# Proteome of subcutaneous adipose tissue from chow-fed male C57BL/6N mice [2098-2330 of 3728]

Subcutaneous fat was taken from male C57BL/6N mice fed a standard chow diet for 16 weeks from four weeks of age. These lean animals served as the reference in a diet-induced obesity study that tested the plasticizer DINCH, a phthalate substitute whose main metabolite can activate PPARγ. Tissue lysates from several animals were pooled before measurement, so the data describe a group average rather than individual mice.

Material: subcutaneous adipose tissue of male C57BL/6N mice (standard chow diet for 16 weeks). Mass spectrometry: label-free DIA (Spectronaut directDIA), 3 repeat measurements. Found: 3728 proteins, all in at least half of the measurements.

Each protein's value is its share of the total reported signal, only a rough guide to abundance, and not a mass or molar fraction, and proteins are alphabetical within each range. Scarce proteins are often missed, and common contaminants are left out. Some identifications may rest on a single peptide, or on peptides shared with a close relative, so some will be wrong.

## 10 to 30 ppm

| Symbol | Accession | Name |
| --- | --- | --- |
| Aamdc | Q8R0P4 | Mth938 domain-containing protein |
| Abce1 | P61222 | ATP-binding cassette sub-family E member 1 |
| Abhd16a | Q9Z1Q2 | Phosphatidylserine lipase ABHD16A |
| Abi1 | Q8CBW3 | Abl interactor 1 |
| Acbd3 | Q8BMP6 | Golgi resident protein GCP60 |
| Acin1 | Q9JIX8 | Apoptotic chromatin condensation inducer in the nucleus |
| Actl6a | Q9Z2N8 | Actin-like protein 6A |
| Adgre5 | Q9Z0M6 | Adhesion G protein-coupled receptor E5 |
| Agk | Q9ESW4 | Acylglycerol kinase, mitochondrial |
| Agpat1 | O35083 | 1-acyl-sn-glycerol-3-phosphate acyltransferase alpha |
| Akr1c6 | P70694 | Estradiol 17 beta-dehydrogenase 5 |
| Akt2 | Q60823 | RAC-beta serine/threonine-protein kinase |
| Aldh5a1 | Q8BWF0 | Succinate-semialdehyde dehydrogenase, mitochondrial |
| Alox15 | P39654 | Polyunsaturated fatty acid lipoxygenase ALOX15 |
| Anks1a | P59672 | Ankyrin repeat and SAM domain-containing protein 1A |
| Anp32a | O35381 | Acidic leucine-rich nuclear phosphoprotein 32 family member A |
| Api5 | O35841 | Apoptosis inhibitor 5 |
| Appl2 | Q8K3G9 | DCC-interacting protein 13-beta |
| Aqp7 | O54794 | Aquaporin-7 |
| Arglu1 | Q3UL36 | Arginine and glutamate-rich protein 1 |
| Arhgef6 | Q8K4I3 | Rho guanine nucleotide exchange factor 6 |
| Arl8b | Q9CQW2 | ADP-ribosylation factor-like protein 8B |
| Atg7 | Q9D906 | Ubiquitin-like modifier-activating enzyme ATG7 |
| Atp1b1 | P14094 | Sodium/potassium-transporting ATPase subunit beta-1 |
| Atp6v1h | Q8BVE3 | V-type proton ATPase subunit H |
| Bcl2l13 | P59017 | Bcl-2-like protein 13 |
| Bclaf1 | Q8K019 | Bcl-2-associated transcription factor 1 |
| C8a | Q8K182 | Complement component C8 alpha chain |
| Camk1d | Q8BW96 | Calcium/calmodulin-dependent protein kinase type 1D |
| Casp8 | O89110 | Caspase-8 |
| Cast | P51125 | Calpastatin |
| Cbr4 | Q91VT4 | 3-oxoacyl-[acyl-carrier-protein] reductase |
| Cd1d1 | P11609 | Antigen-presenting glycoprotein CD1d1 |
| Cd2ap | Q9JLQ0 | CD2-associated protein |
| Cdc42bpb | Q7TT50 | Serine/threonine-protein kinase MRCK beta |
| Ces2a | Q8QZR3 | Pyrethroid hydrolase Ces2a |
| Cfp | P11680 | Properdin |
| Chil3 | O35744 | Chitinase-like protein 3 |
| Clip2 | Q9Z0H8 | CAP-Gly domain-containing linker protein 2 |
| Clta | O08585 | Clathrin light chain A |
| Cnpy2 | Q9QXT0 | Protein canopy homolog 2 |
| Colgalt1 | Q8K297 | Procollagen galactosyltransferase 1 |
| Cops7a | Q9CZ04 | COP9 signalosome complex subunit 7a |
| Coq8a | Q60936 | Atypical kinase COQ8A, mitochondrial |
| Cpsf7 | Q8BTV2 | Cleavage and polyadenylation specificity factor subunit 7 |
| Creb1 | Q01147 | Cyclic AMP-responsive element-binding protein 1 |
| Crlf3 | Q9Z2L7 | Cytokine receptor-like factor 3 |
| Csnk2b | P67871 | Casein kinase II subunit beta |
| Cst3 | P21460 | Cystatin-C |
| Ctse | P70269 | Cathepsin E |
| Cyth3 | O08967 | Cytohesin-3 |
| Dbn1 | Q9QXS6 | Drebrin |
| Ddi2 | A2ADY9 | Protein DDI1 homolog 2 |
| Dek | Q7TNV0 | Protein DEK |
| Diaph1 | O08808 | Protein diaphanous homolog 1 |
| Dlgap4 | B1AZP2 | Disks large-associated protein 4 |
| Dnah2 | P0C6F1 | Dynein axonemal heavy chain 2 |
| Dnajb6 | O54946 | DnaJ homolog subfamily B member 6 |
| Dpf2 | Q61103 | Zinc finger protein ubi-d4 |
| Dtd1 | Q9DD18 | D-aminoacyl-tRNA deacylase 1 |
| Eef2k | O08796 | Eukaryotic elongation factor 2 kinase |
| Eif2b5 | Q8CHW4 | Translation initiation factor eIF2B subunit epsilon |
| Eif3k | Q9DBZ5 | Eukaryotic translation initiation factor 3 subunit K |
| Eif4e3 | Q9DBB5 | Eukaryotic translation initiation factor 4E type 3 |
| Entpd1 | P55772 | Ectonucleoside triphosphate diphosphohydrolase 1 |
| Erc1 | Q99MI1 | ELKS/Rab6-interacting/CAST family member 1 |
| Erlec1 | Q8VEH8 | Endoplasmic reticulum lectin 1 |
| Etf1 | Q8BWY3 | Eukaryotic peptide chain release factor subunit 1 |
| Fbl | P35550 | rRNA 2'-O-methyltransferase fibrillarin |
| Fcer1g | P20491 | High affinity immunoglobulin epsilon receptor subunit gamma |
| Fhit | O89106 | Bis(5'-adenosyl)-triphosphatase |
| Fitm1 | Q91V79 | Fat storage-inducing transmembrane protein 1 |
| Fkbp10 | Q61576 | Peptidyl-prolyl cis-trans isomerase FKBP10 |
| Fkbp8 | O35465 | Peptidyl-prolyl cis-trans isomerase FKBP8 |
| Fuca1 | Q99LJ1 | Tissue alpha-L-fucosidase |
| Gapvd1 | Q6PAR5 | GTPase-activating protein and VPS9 domain-containing protein 1 |
| Get4 | Q9D1H7 | Golgi to ER traffic protein 4 homolog |
| Ggt5 | Q9Z2A9 | Glutathione hydrolase 5 proenzyme |
| Git2 | Q9JLQ2 | ARF GTPase-activating protein GIT2 |
| Gls | D3Z7P3 | Glutaminase kidney isoform, mitochondrial |
| Gm2a | Q60648 | Ganglioside GM2 activator |
| Gmfg | Q9ERL7 | Glia maturation factor gamma |
| Gng2 | P63213 | Guanine nucleotide-binding protein G(I)/G(S)/G(O) subunit gamma-2 |
| Gorasp2 | Q99JX3 | Golgi reassembly-stacking protein 2 |
| Gpn1 | Q8VCE2 | GPN-loop GTPase 1 |
| Gps1 | Q99LD4 | COP9 signalosome complex subunit 1 |
| Gpx7 | Q99LJ6 | Glutathione peroxidase 7 |
| Gripap1 | Q8VD04 | GRIP1-associated protein 1 |
| H1-1 | P43275 | Histone H1.1 |
| Hdac6 | Q9Z2V5 | Protein deacetylase HDAC6 |
| Hnrnph2 | P70333 | Heterogeneous nuclear ribonucleoprotein H2 |
| Ica1 | P97411 | Islet cell autoantigen 1 |
| Igfals | P70389 | Insulin-like growth factor-binding protein complex acid labile subunit |
| Igfbp7 | Q61581 | Insulin-like growth factor-binding protein 7 |
| Ighv1-84 | P06327 | Immunoglobulin heavy variable 1-84 |
| Ik | Q9Z1M8 | Protein Red |
| Ikbip | Q9DBZ1 | Inhibitor of nuclear factor kappa-B kinase-interacting protein |
| Inpp1 | P49442 | Inositol polyphosphate 1-phosphatase |
| Ipo7 | Q9EPL8 | Importin-7 |
| Ipo9 | Q91YE6 | Importin-9 |
| Iscu | Q9D7P6 | Iron-sulfur cluster assembly enzyme ISCU |
| Itga1 | Q3V3R4 | Integrin alpha-1 |
| Jsrp1 | Q3MI48 | Junctional sarcoplasmic reticulum protein 1 |
| Jup | Q02257 | Junction plakoglobin |
| Klc4 | Q9DBS5 | Kinesin light chain 4 |
| Klhl22 | Q99JN2 | Kelch-like protein 22 |
| Klkb1 | P26262 | Plasma kallikrein |
| Kpna6 | O35345 | Importin subunit alpha-7 |
| Kyat3 | Q71RI9 | Kynurenine--oxoglutarate transaminase 3 |
| Lemd2 | Q6DVA0 | LEM domain-containing protein 2 |
| Lhpp | Q9D7I5 | Phospholysine phosphohistidine inorganic pyrophosphate phosphatase |
| Lipa | Q9Z0M5 | Lysosomal acid lipase/cholesteryl ester hydrolase |
| Lmcd1 | Q8VEE1 | LIM and cysteine-rich domains protein 1 |
| Lpin1 | Q91ZP3 | Phosphatidate phosphatase LPIN1 |
| Lrpprc | Q6PB66 | Leucine-rich PPR motif-containing protein, mitochondrial |
| Lrrc59 | Q922Q8 | Leucine-rich repeat-containing protein 59 |
| Lsp1 | P19973 | Lymphocyte-specific protein 1 |
| Lss | Q8BLN5 | Lanosterol synthase |
| Ltbp4 | Q8K4G1 | Latent-transforming growth factor beta-binding protein 4 |
| Lypla2 | Q9WTL7 | Acyl-protein thioesterase 2 |
| Man1a1 | P45700 | Mannosyl-oligosaccharide 1,2-alpha-mannosidase IA |
| Manba | Q8K2I4 | Beta-mannosidase |
| Masp1 | P98064 | Mannan-binding lectin serine protease 1 |
| Mbnl2 | Q8C181 | Muscleblind-like protein 2 |
| Mme | Q61391 | Neprilysin |
| Mogs | Q80UM7 | Mannosyl-oligosaccharide glucosidase |
| Mpi | Q924M7 | Mannose-6-phosphate isomerase |
| Msrb2 | Q78J03 | Methionine-R-sulfoxide reductase B2, mitochondrial |
| Mtx2 | O88441 | Metaxin-2 |
| Myo1d | Q5SYD0 | Unconventional myosin-Id |
| Ncoa5 | Q91W39 | Nuclear receptor coactivator 5 |
| Ndufs4 | Q9CXZ1 | NADH dehydrogenase [ubiquinone] iron-sulfur protein 4, mitochondrial |
| Ndufs7 | Q9DC70 | NADH dehydrogenase [ubiquinone] iron-sulfur protein 7, mitochondrial |
| Nek7 | Q9ES74 | Serine/threonine-protein kinase Nek7 |
| Nexn | Q7TPW1 | Nexilin |
| Niban2 | Q8R1F1 | Protein Niban 2 |
| Nme1 | P15532 | Nucleoside diphosphate kinase A |
| Nolc1 | E9Q5C9 | Nucleolar and coiled-body phosphoprotein 1 |
| Nrbp1 | Q99J45 | Nuclear receptor-binding protein |
| Nrdc | Q8BHG1 | Nardilysin |
| Nudt16 | Q6P3D0 | U8 snoRNA-decapping enzyme |
| Nudt9 | Q8BVU5 | ADP-ribose pyrophosphatase, mitochondrial |
| Nup133 | Q8R0G9 | Nuclear pore complex protein Nup133 |
| Nup37 | Q9CWU9 | Nucleoporin Nup37 |
| Nup54 | Q8BTS4 | Nuclear pore complex protein Nup54 |
| Nup93 | Q8BJ71 | Nuclear pore complex protein Nup93 |
| Nup98 | Q6PFD9 | Nuclear pore complex protein Nup98-Nup96 |
| Osgep | Q8BWU5 | tRNA N6-adenosine threonylcarbamoyltransferase |
| Parp3 | Q3ULW8 | Protein mono-ADP-ribosyltransferase PARP3 |
| Pcbd2 | Q9CZL5 | Pterin-4-alpha-carbinolamine dehydratase 2 |
| Pde3b | Q61409 | cGMP-inhibited 3',5'-cyclic phosphodiesterase 3B |
| Pecr | Q99MZ7 | Peroxisomal trans-2-enoyl-CoA reductase |
| Pef1 | Q8BFY6 | Peflin |
| Pex14 | Q9R0A0 | Peroxisomal membrane protein PEX14 |
| Pfdn2 | O70591 | Prefoldin subunit 2 |
| Phb2 | O35129 | Prohibitin-2 |
| Phlda3 | Q9WV95 | Pleckstrin homology-like domain family A member 3 |
| Phykpl | Q8R1K4 | 5-phosphohydroxy-L-lysine phospho-lyase |
| Pir | Q9D711 | Pirin |
| Pla2g15 | Q8VEB4 | Lysosomal phospholipase A and acyltransferase |
| Plin2 | P43883 | Perilipin-2 |
| Plscr3 | Q9JIZ9 | Phospholipid scramblase 3 |
| Polr2e | Q80UW8 | DNA-directed RNA polymerases I, II, and III subunit RPABC1 |
| Ppil1 | Q9D0W5 | Peptidyl-prolyl cis-trans isomerase-like 1 |
| Ppp6c | Q9CQR6 | Serine/threonine-protein phosphatase 6 catalytic subunit |
| Preb | Q9WUQ2 | Guanine nucleotide-exchange factor SEC12 |
| Prkra | Q9WTX2 | Interferon-inducible double-stranded RNA-dependent protein kinase activator A |
| Prpf4 | Q9DAW6 | U4/U6 small nuclear ribonucleoprotein Prp4 |
| Prps2 | Q9CS42 | Ribose-phosphate pyrophosphokinase 2 |
| Prrc2c | Q3TLH4 | Protein PRRC2C |
| Psma2 | P49722 | Proteasome subunit alpha type-2 |
| Psma7 | Q9Z2U0 | Proteasome subunit alpha type-7 |
| Psmb8 | P28063 | Proteasome subunit beta type-8 |
| Psmd4 | O35226 | 26S proteasome non-ATPase regulatory subunit 4 |
| Ptgfrn | Q9WV91 | Prostaglandin F2 receptor negative regulator |
| Pym1 | Q8CHP5 | Partner of Y14 and mago |
| Rab23 | P35288 | Ras-related protein Rab-23 |
| Rab35 | Q6PHN9 | Ras-related protein Rab-35 |
| Rab3gap2 | Q8BMG7 | Rab3 GTPase-activating protein non-catalytic subunit |
| Rac2 | Q05144 | Ras-related C3 botulinum toxin substrate 2 |
| Rad23a | P54726 | UV excision repair protein RAD23 homolog A |
| Rbm10 | Q99KG3 | RNA-binding protein 10 |
| Rbp1 | Q00915 | Retinol-binding protein 1 |
| Rex1bd | Q9CYZ6 | Required for excision 1-B domain-containing protein |
| Rock1 | P70335 | Rho-associated protein kinase 1 |
| Rpl14 | Q9CR57 | Large ribosomal subunit protein eL14 |
| Rpl21 | O09167 | Large ribosomal subunit protein eL21 |
| Rpl23a | P62751 | Large ribosomal subunit protein uL23 |
| Rpl26 | P61255 | Large ribosomal subunit protein uL24 |
| Rpl36 | P47964 | Large ribosomal subunit protein eL36 |
| Rragc | Q99K70 | Ras-related GTP-binding protein C |
| Sar1a | P36536 | Small COPII coat GTPase SAR1A |
| Scrn1 | Q9CZC8 | Secernin-1 |
| Sf1 | Q64213 | Splicing factor 1 |
| Sf3b3 | Q921M3 | Splicing factor 3B subunit 3 |
| Slc25a22 | Q9D6M3 | Mitochondrial glutamate carrier 1 |
| Smoc1 | Q8BLY1 | SPARC-related modular calcium-binding protein 1 |
| Smpx | Q9DC77 | Small muscular protein |
| Snx1 | Q9WV80 | Sorting nexin-1 |
| Sparc | P07214 | SPARC |
| Srsf9 | Q9D0B0 | Serine/arginine-rich splicing factor 9 |
| Ssr4 | Q62186 | Translocon-associated protein subunit delta |
| Ssrp1 | Q08943 | FACT complex subunit SSRP1 |
| Stk24 | Q99KH8 | Serine/threonine-protein kinase 24 |
| Stxbp1 | O08599 | Syntaxin-binding protein 1 |
| Stxbp3 | Q60770 | Syntaxin-binding protein 3 |
| Svil | Q8K4L3 | Supervillin |
| Tango2 | P54797 | Transport and Golgi organization 2 homolog |
| Tbl1x | Q9QXE7 | F-box-like/WD repeat-containing protein TBL1X |
| Tcn2 | O88968 | Transcobalamin-2 |
| Tgfbr3 | O88393 | Transforming growth factor beta receptor type 3 |
| Thtpa | Q8JZL3 | Thiamine-triphosphatase |
| Tia1 | P52912 | Cytotoxic granule associated RNA binding protein TIA1 |
| Timm13 | P62075 | Mitochondrial import inner membrane translocase subunit Tim13 |
| Timm44 | O35857 | Mitochondrial import inner membrane translocase subunit TIM44 |
| Tmsb4x | P20065 | Thymosin beta-4 |
| Tomm34 | Q9CYG7 | Mitochondrial import receptor subunit TOM34 |
| Tor1aip1 | Q921T2 | Torsin-1A-interacting protein 1 |
| Tpp2 | Q64514 | Tripeptidyl-peptidase 2 |
| Ttc7b | E9Q6P5 | Tetratricopeptide repeat protein 7B |
| Uba5 | Q8VE47 | Ubiquitin-like modifier-activating enzyme 5 |
| Ube2d3 | P61079 | Ubiquitin-conjugating enzyme E2 D3 |
| Ubqln2 | Q9QZM0 | Ubiquilin-2 |
| Uck1 | P52623 | Uridine-cytidine kinase 1 |
| Ugt1a6 | Q64435 | UDP-glucuronosyltransferase 1A6 |
| Upf1 | Q9EPU0 | Regulator of nonsense transcripts 1 |
| Uroc1 | Q8VC12 | Urocanate hydratase |
| Vps4b | P46467 | Vacuolar protein sorting-associated protein 4B |
| Wbp2 | P97765 | WW domain-binding protein 2 |
| Wdr24 | Q8CFJ9 | GATOR2 complex protein WDR24 |
| Ykt6 | Q9CQW1 | Synaptobrevin homolog YKT6 |
| Zbtb8os | Q505B7 | Protein archease |
| Zfand6 | Q9DCH6 | AN1-type zinc finger protein 6 |